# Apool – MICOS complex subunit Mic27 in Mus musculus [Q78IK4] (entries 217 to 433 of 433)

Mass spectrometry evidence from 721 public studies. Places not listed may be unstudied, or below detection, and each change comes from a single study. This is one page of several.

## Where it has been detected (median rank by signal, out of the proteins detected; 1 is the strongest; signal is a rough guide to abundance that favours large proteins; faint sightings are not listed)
• bone marrow: rank 1900 of 4400 (4 studies, 1500 to 2300)
• pericytes: rank 2100 of 5000 (1 study)
• oocytes and preimplantation embryos: rank 1500 of 2600 (1 study)
• CT26 cells: rank 1300 of 2100 (1 study)
• 3T3-L1 adipocytes: rank 1600 of 3000 (1 study)
• cerebellum: rank 2000 of 4500 (8 studies, middle half 1800 to 2200)
• leukemia stem cells: rank 2300 of 6100 (2 studies, 2000 to 2700)
• round spermatids: rank 2400 of 6100 (2 studies, 2300 to 2500)
• Ba/F3 cells: rank 2200 of 5300 (2 studies, 1800 to 2600)
• testis: rank 2300 of 5900 (7 studies, 560 to 3700)
• cerebral microvessels: rank 1500 of 2300 (1 study)
• calvarial osteoblasts: rank 2100 of 4800 (1 study)
• cytotoxic T cells: rank 2500 of 6600 (5 studies, 1900 to 2700)
• pre-B cells: rank 1700 of 3000 (2 studies, 1400 to 2000)
• LM3 cells: rank 2400 of 5800 (1 study)
• sublingual gland: rank 2000 of 3900 (1 study)
• gastruloids: rank 2300 of 5000 (1 study)
• tail tendon: rank 1500 of 2300 (1 study)
• prostate: rank 1800 of 3100 (2 studies, 1500 to 2000)
• hippocampal neurons: rank 2700 of 7300 (2 studies, 2500 to 3000)
• neuroblastoma tumor: rank 2900 of 8200 (2 studies, 1900 to 3900)
• embryo head: rank 2800 of 7400 (1 study)
• cerebral cortex: rank 2600 of 6600 (9 studies, middle half 2300 to 3500)
• MEF cells: rank 2300 of 5100 (1 study)
• lens: rank 1800 of 3200 (1 study)
• neural retina: rank 2600 of 6200 (2 studies, 1300 to 4000)
• B16 cells: rank 2500 of 5600 (1 study)
• muscle satellite cells: rank 1700 of 2700 (1 study)
• KPK cells: rank 2000 of 3700 (1 study)
• lineage-negative bone marrow cells: rank 2200 of 4000 (1 study)
• granulosa cells: rank 1900 of 3200 (1 study)
• Th17 cells: rank 2300 of 4600 (2 studies, 1600 to 3000)
• bEnd.3 cells: rank 2500 of 5300 (2 studies, 2100 to 2900)
• T cells: rank 2700 of 6100 (3 studies, 1700 to 3000)
• naive CD4+ T cells: rank 1900 of 3100 (1 study)
• iKras PDAC cells: rank 2500 of 5100 (1 study)
• hypothalamus: rank 2800 of 6300 (5 studies, 2200 to 3900)
• corpus callosum: rank 2500 of 5100 (2 studies, 2300 to 2700)
• embryonic stem cells: rank 2500 of 5000 (24 studies, middle half 2200 to 2900)
• pancreatic epithelial cells: rank 2600 of 5400 (1 study)
• CLU177 cells: rank 2300 of 4100 (1 study)
• striatum: rank 2700 of 5700 (5 studies, 1700 to 3000)
• blood myeloid cells: rank 2800 of 6000 (1 study)
• liver endothelial cells: rank 2300 of 4100 (1 study)
• olfactory bulb: rank 2000 of 3200 (2 studies, 1600 to 2500)
• RAW264.7 cells (Mus musculus with Streptococcus suis): rank 2000 of 2800 (1 study)
• Hoxb8 progenitor cells: rank 2500 of 4800 (1 study)
• frontal cortex: rank 2400 of 4200 (1 study)
• bone marrow monocytes: rank 2400 of 4100 (1 study)
• CGR8 cells: rank 2900 of 6000 (1 study)
• pancreatic cancer organoids: rank 2700 of 5100 (1 study)
• skin fibroblasts: rank 2800 of 5400 (1 study)
• hippocampus: rank 2700 of 5000 (25 studies, middle half 2500 to 3000)
• spinal cord: rank 2200 of 3300 (3 studies, 1300 to 2600)
• Pfa1 cells: rank 2500 of 4100 (1 study)
• AML cells: rank 2900 of 5600 (1 study)
• cortico-hippocampal neurons: rank 2500 of 3800 (1 study)
• mIMCD-3 cells: rank 2800 of 5100 (2 studies, 2600 to 3000)
• Hoxb8-derived neutrophils: rank 2500 of 3900 (1 study)
• lung tumor: rank 2900 of 5000 (2 studies, 2700 to 3000)
• prefrontal cortex: rank 3100 of 5600 (4 studies, 2600 to 3400)
• bone marrow inflammatory monocytes: rank 3400 of 6700 (1 study)
• forebrain excitatory neurons: rank 2900 of 4700 (1 study)
• lung neutrophils: rank 2700 of 4000 (2 studies, 2500 to 2900)
• calvaria: rank 2900 of 4600 (1 study)
• pelvis: rank 3400 of 6100 (1 study)
• cultured hippocampal neurons: rank 3100 of 4400 (1 study)
• femur: rank 3800 of 6200 (1 study)
• mast cells: rank 4000 of 6600 (1 study)
• mammary xenograft tumor (Homo sapiens with Mus musculus): rank 4500 of 8100 (1 study)
• NSC-34 cells: rank 3900 of 6300 (1 study)
• B16-F10 cells: rank 4400 of 7400 (1 study)
• forearm bone: rank 4300 of 6400 (1 study)
• hippocampal graft (Homo sapiens with Mus musculus): rank 5100 of 7600 (1 study)

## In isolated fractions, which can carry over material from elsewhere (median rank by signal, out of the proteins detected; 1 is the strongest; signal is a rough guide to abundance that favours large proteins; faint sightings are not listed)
• spleen, integral membranes: rank 150 of 2200 (1 study)
• heart, integral membranes: rank 110 of 1100 (1 study)
• heart, decellularized extracellular matrix: rank 200 of 2600 (1 study)
• heart, membranes: rank 260 of 3800 (2 studies)
• kidney, integral membranes: rank 180 of 1700 (1 study)
• C2C12 cells, nucleus: rank 340 of 5800 (1 study)
• brown adipose tissue, mitochondria: rank 180 of 1100 (7 studies, 110 to 220)
• heart, mitochondria: rank 170 of 890 (13 studies, middle half 140 to 190)
• skeletal muscle, mitochondria: rank 180 of 800 (2 studies, 170 to 190)
• lung, integral membranes: rank 310 of 2200 (1 study)
• kidney, mitochondria: rank 260 of 1600 (1 study)
• brown adipocytes, mitochondria: rank 390 of 3200 (1 study)
• skeletal muscle, integral membranes: rank 240 of 1100 (1 study)
• urinary bladder, integral membranes: rank 310 of 1800 (1 study)
• intestine, integral membranes: rank 350 of 1900 (1 study)
• liver, mitochondria: rank 360 of 2000 (5 studies, 160 to 610)
• intestinal organoids, mitochondria: rank 420 of 2700 (1 study)
• kidney tubular epithelial cells, mitochondria: rank 320 of 1400 (1 study)
• kidney, extracted fraction: rank 440 of 2300 (1 study)
• primary hepatocytes, culture medium: rank 510 of 2900 (1 study)
• gastrocnemius muscle, soluble fraction: rank 720 of 4300 (1 study)
• GT1-7 cells, mitochondria: rank 660 of 3400 (1 study)
• retina photoreceptor segments, photoreceptor segments: rank 630 of 3000 (1 study)
• GT1-7 cells, light organelle pellet: rank 680 of 3500 (1 study)
• brain microvessels, microvascular fragments: rank 1100 of 9100 (1 study)
• skeletal muscle, soluble fraction: rank 700 of 3100 (1 study)
• liver, cytoplasm: rank 1100 of 6600 (1 study)
• brain, mitochondria: rank 750 of 3100 (1 study)
• frontal cortex, synaptosomes: rank 820 of 3000 (1 study)
• brain and spinal cord, myelin: rank 1000 of 4400 (1 study)
• retina, membranes: rank 1000 of 4200 (1 study)
• heart left ventricle, soluble fraction: rank 1000 of 3800 (1 study)
• kidney, nuclear extract: rank 1400 of 7200 (1 study)
• liver, membranes: rank 980 of 3500 (1 study)
• liver, nuclear extract: rank 1400 of 6500 (1 study)
• embryonic stem cells, nucleus: rank 1400 of 6700 (1 study)
• pancreas, soluble fraction: rank 1100 of 4000 (1 study)
• brain, membranes: rank 1100 of 4000 (2 studies, 880 to 1300)
• bone marrow, membranes: rank 1700 of 8500 (1 study)
• lung, nuclear extract: rank 1700 of 7400 (1 study)
• hippocampus, synaptosomes: rank 1500 of 5600 (2 studies, 880 to 2100)
• C2C12 cells, cytoplasm: rank 1700 of 6900 (1 study)
• striatum, synaptosomes: rank 2200 of 7800 (1 study)
• cerebral cortex, synaptoneurosomes: rank 2600 of 8600 (1 study)

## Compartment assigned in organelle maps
• mitochondrion: cortical neurons, liver, E14TG2a cells

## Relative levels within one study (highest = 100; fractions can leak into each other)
• brown adipose tissue mitochondria 100, heart mitochondria 68, kidney mitochondria 38, liver mitochondria 27
• right ventricle 100, left ventricle 74, left atrium 51, right atrium 38
• kidney 100, liver 78, brain 42
• lung 100, kidney 54, spleen 16, thymus 15
• skeletal muscle 100, muscle-tendon junction 83, tendon 28
• kidney 100, liver 68, brain 29
• heart 100, kidney 40, stomach 36, large intestine 34, down to bone marrow 9
• fractions of neural stem cells: nucleus 100, whole 81, cytosol 36
• fractions of 4T1 cells: 2800 g pellet 100, blebbisomes 61, motile vesicles 50, large extracellular vesicles 15, down to small extracellular vesicles 1

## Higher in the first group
• aorta segments of adult male Ldlr-/- mice | angiotensin II infusion vs saline | 1.8× (n=48)
• decellularized extracellular matrix of colon from mice | DSS colitis day 80 vs healthy | 1.7× (n=5)
• mouse embryonic fibroblasts and early iPSC colonies during reprogramming with Yamanaka factors | CYLD-deficient vs wild-type, day 3 of reprogramming | 1.6× (n=3)
• mouse embryonic fibroblasts and early iPSC colonies during reprogramming with Yamanaka factors | CYLD-deficient vs wild-type, day 4 of reprogramming | 1.6× (n=3)
• mouse E14Tg2a embryonic stem cells | PD0325901 only (CHIR99021 withdrawn) for 1 day vs 2iL | 1.8× (n=3)
• mouse E14Tg2a embryonic stem cells | PD0325901 only (CHIR99021 withdrawn) for 3 days vs 2iL | 1.7× (n=3)
• gastrocnemius muscle of adult male mice | COX10 knockout vs wild type | 2.1× (n=3)
• mouse embryonic stem cell-derived gastruloids | 72 h vs 0 h | 1.6× (n=3)
• mouse embryonic stem cell-derived gastruloids | 96 h vs 0 h | 1.7× (n=3)
• mouse embryonic stem cell-derived gastruloids | 120 h vs 0 h | 1.6× (n=3)
• hearts of C57BL/6J mice | Ant1 knockout vs wild type | 2.4× (n=3)
• kidney of C57BL/6J mice | 4 weeks vs 1 week of age | 1.8× (n=10)
• whole lenses of postnatal day 30 C57BL/6J mice vs whole lenses of postnatal day 1 C57BL/6J mice | postnatal day 30 vs postnatal day 1, wild type | 1.6× (n=3)
• leukemia stem cell-enriched GFP+Kit+ bone marrow cells from mice transplanted with LSK cells transduced with an oncogene | AML1-ETO-driven vs MLL-AF9-driven leukemia | 1.8× (n=4)
• liver of LAP-tTA/tetO-MYC mice | MYC-driven hepatocellular carcinoma (MYC on) vs normal liver (MYC off) | 2.3× (n=9)
• liver tissue of adult male C57BL/6N mice on a high-fat diet | IMT vs vehicle, both on a high-fat diet | 1.5× (n=3)
• ultrapure mitochondria isolated from liver of adult male C57BL/6N mice on a chow diet | IMT vs vehicle, both on a chow diet | 1.6× (n=3)
• ultrapure mitochondria isolated from liver of adult male C57BL/6N mice on a high-fat diet | IMT vs vehicle, both on a high-fat diet | 1.8× (n=3)
• liver of mice | liver-specific Lonp1 knockout vs wild type | 1.6× (n=3)
• primary hepatocytes isolated from liver of adult male C57BL/6NTac mice and 2D-cultured vs liver of adult male C57BL/6NTac mice | 24 h 2D culture of primary hepatocytes vs whole liver | 1.6× (n=8)
• primary myoblasts isolated from mouse gastrocnemius muscle and expanded in culture | ERK inhibitor (24 h) vs DMSO | 1.7× (n=3)
• sorted blood reticulocytes of mice | Ube2h conditional knockout (Vav1-Cre) vs wild type | 1.4× (n=3)
• sorted male germ cells from mouse testis | zygotene vs leptotene spermatocytes | 2.1× (n=3)
• subcutaneous white adipose tissue of male C57BL/6J mice | cold (5 °C) vs thermoneutral (30 °C), 3 weeks | 2.6× (n=5)
• testes of adult mice | Mov10l1 conditional knockout vs littermate control | 1.8× (n=5)
• white adipose tissue of mice | 5% protein vs 20% protein diet, both high-carbohydrate, wild type | 2.1× (n=4)

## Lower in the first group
• primary B cells from mouse lymph nodes | activated vs naive | 1.5× (n=3)
• primary CD4+ T cells from mice transduced with a Foxk1 vector vs primary CD4+ T cells from mice transduced with an empty vector | FOXK1 overexpression vs empty vector, both activated with CD3/CD28 for 24 h | 1.6× (n=4)
• primary CD4+ T cells from mice transduced with a Foxk1 vector vs primary CD4+ T cells from mice transduced with an empty vector | FOXK1 overexpression vs empty vector, both activated with CD3/CD28 for 48 h | 1.8× (n=4)
• CD8+ T cells from wild-type mice | CD3/CD28 stimulation for 48 h vs not stimulated, Foxk1 knockout | 1.6× (n=4)
• EpCAM+ colonic epithelial cells sorted from distal colon of C57BL/6 mice | wild-type C. rodentium-attached cells (6 dpi) vs uninfected | 1.5× (n=3)
• EpCAM+ colonic epithelial cells sorted from distal colon of C57BL/6 mice | CRM12 C. rodentium-attached cells (6 dpi) vs uninfected | 1.5× (n=3)
• in vitro activated cytotoxic T lymphocytes from mouse, maintained in IL-2 | Usp30 knockout vs wild type, IL-2 maintained | 5.8× (n=4)
• in vitro activated cytotoxic T lymphocytes from mouse, maintained in IL-2 | Usp30 knockout vs wild type, both restimulated with anti-CD3 for 4.5 h | 4.5× (n=4)
• in vitro activated cytotoxic T lymphocytes from mouse, maintained in IL-2 | Usp30 knockout vs wild type, both restimulated with anti-CD3 for 4.5 h plus cycloheximide | 6.6× (n=4)
• mouse E14Tg2a embryonic stem cells | epiblast-like stem cells (72 h) vs 2iL ground state | 1.7× (n=3)
• mouse E14Tg2a embryonic stem cells | 2iL to serum/LIF for 1 day vs 2iL | 1.7× (n=3)
• mouse E14Tg2a embryonic stem cells | 2iL to serum/LIF for 3 days vs 2iL | 1.7× (n=3)
• mouse E14Tg2a embryonic stem cells | 2iL to serum/LIF for 7 days vs 2iL | 1.5× (n=3)
• epiblast-like cells differentiated for 48 h from mouse J1 embryonic stem cells vs naive mouse J1 embryonic stem cells cultured in 2i/LIF | epiblast-like cells (48 h differentiation) vs naive embryonic stem cells, both wild type | 1.7× (n=3)
• epididymal visceral white adipose tissue of mice | 8 weeks high-fat diet vs 8 weeks regular chow | 4.7× (n=5)
• hearts of 26-day-old Bud23 fl/fl mice | Bud23 knockout (Mck-Cre) vs Cre-negative littermate control | 1.6× (n=3)
• heart tissue of mice | heterozygous Chchd10 mutant knock-in vs wild type | 2× (n=4)
• NP-40 soluble fraction of left ventricles of 14-17 week old mice | Rbm20 P635L knock-in vs wild type | 1.4× (n=6)
• NP-40 soluble fraction of left ventricles of 14-17 week old mice | Rbm20 R636Q knock-in vs wild type | 1.5× (n=6)
• immortalized mouse macrophages (wild type) | LPS (6 h) vs untreated | 1.9× (n=3)
• immortalized mouse macrophages (wild type) | LPS (24 h) vs untreated | 1.7× (n=3)
• immortalized mouse macrophages with CRISPR MARCKS knockout | LPS (6 h) vs untreated, in MARCKS knockout cells | 2.4× (n=3)
• immortalized mouse macrophages with CRISPR MARCKS knockout | LPS (24 h) vs untreated, in MARCKS knockout cells | 2.8× (n=3)
• intestinal epithelial cells isolated from the colon of mice | wild-type Citrobacter rodentium infection vs uninfected | 1.3× (n=2)
• kidney of adult mice | unilateral ureteral obstruction vs sham operation | 3.1× (n=5)
• mouse NIH-3T3 fibroblasts | valinomycin vs vehicle | quantified only in DMSO control (n=3)
• oocytes isolated from mouse ovaries | postnatal day 5 vs day 2 | 2.1× (n=6)
• right ventricle of mice | Pkp2 conditional knockout vs control | 1.3× (n=5)
• superior mesenteric artery of 14-week-old mice | smooth muscle-specific LRP1 knockout vs wild type | 1.6× (n=4)

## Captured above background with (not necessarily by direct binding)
• BiCAP GFP-trap pull-downs of FAM134B1-Venus fragment complexes from C2C12 myotubes | FAM134B1/FAM134B2 complex pull-down vs uninduced control | 2.8× (n=4)
• microcystin-LR bead pull-downs from mouse embryonic fibroblasts | microcystin-LR beads vs empty beads, double knockout cells | 2.4× (n=3)
• hearts of adult mice | anti-Yap IP vs IgG control IP | 2.3× (n=8)
• streptavidin pull-downs of mitochondrial proximity-labeled proteins from dissociated kidney cells of healthy C57BL/6 mice | photocatalyst CAT-S labeling vs no-catalyst control | 2.9× (n=3)
• chromatin immunoprecipitates from formaldehyde-crosslinked lung of C57BL/6N mice | BMAL1 pull-down vs IgG control, ZT4 | 2.5× (n=3)

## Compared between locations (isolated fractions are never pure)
• extracellular vesicles from mouse 4T1 breast cancer cells | MoVes vs small EVs | 85× higher (n=3)
• extracellular vesicles from mouse 4T1 breast cancer cells | MoVes vs large EVs | 2.9× higher (n=3)
• Mus musculus | brain capillary fraction vs whole brain lysate | 4× higher (n=4)
• Mus musculus | isolated brain endothelial cells vs full brain tissue | 2.8× higher (n=4)
• Mus musculus | GFP-positive interneurons vs GFP-negative cells, both from sham mice | 1.7× lower (n=6)
• Mus musculus | heart vs skeletal muscle | 1.7× higher (n=4)
• Mus musculus | kidney vs brain | 2.3× higher (n=2)
• Mus musculus | kidney vs brain | 3.3× higher (n=2)
• Mus musculus nuclear extract | kidney vs liver, ZT7 | 1.7× higher (n=3)
• Mus musculus mitochondria | liver vs heart | 2.5× lower (n=5)
• Mus musculus | liver vs kidney | 1.3× lower (n=4)
• Mus musculus | liver vs brain | 1.8× higher (n=2)
• Mus musculus | liver vs brain | 2.3× higher (n=2)
• Mus musculus | lung vs kidney | 1.6× higher (n=3)
• mouse neural stem cells | nucleus vs cytosol | 2.5× higher (n=4)
• Mus musculus | sorted mast cells vs total peritoneal exudate cells | 1.7× higher (n=6)
• Mus musculus | pDC vs cDC1 | 1.6× higher (n=4)
• Mus musculus | outer nuclear layer vs photoreceptor segments, in control mice | 9.8× lower (n=6)
• heart tissue of mice | right atrium vs right ventricle | 2.6× lower (n=3)
• Mus musculus T-cell blasts | CD8+ vs CD4+ T-cell blast lysate | 1.9× lower (n=3)
• soleus muscle of mice, dissected into parts | tendon vs central muscle | 3.6× lower (n=4)
• soleus muscle of mice, dissected into parts | tendon vs muscle-tendon junction | 3.1× lower (n=4)

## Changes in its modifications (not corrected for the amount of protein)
• S210 phosphorylation (Q78IK4): mouse 3T3-L1 adipocytes differentiated in culture | chronic insulin vs untreated, both insulin-stimulated | 6.4× lower (n=4)
• S210 phosphorylation (Q78IK4): mouse 3T3-L1 adipocytes differentiated in culture | dexamethasone vs untreated, both insulin-stimulated | 2.1× lower (n=4)
• S210 phosphorylation (Q78IK4): mouse 3T3-L1 adipocytes differentiated in culture | chronic insulin vs untreated, both unstimulated | 11× lower (n=4)
• S210 phosphorylation (Q78IK4): mouse 3T3-L1 adipocytes differentiated in culture | dexamethasone vs untreated, both unstimulated | 3.7× lower (n=4)
• S219 phosphorylation (Q78IK4): ULK1/ULK2 double knockout mouse embryonic fibroblasts | HBSS starvation (1 h) vs fed DMEM, in ULK1-re-expressing cells | 2.7× higher (n=5)
• S219 phosphorylation (Q78IK4): quiescent primary lung fibroblasts from mice, grown to confluence in culture | 32 °C vs 37 °C, both in 350 mOsm/l medium | 2× lower (n=2)
• S234 phosphorylation (Q78IK4): mouse 3T3-L1 adipocytes differentiated in culture | dexamethasone vs untreated, both insulin-stimulated | 3.4× lower (n=4)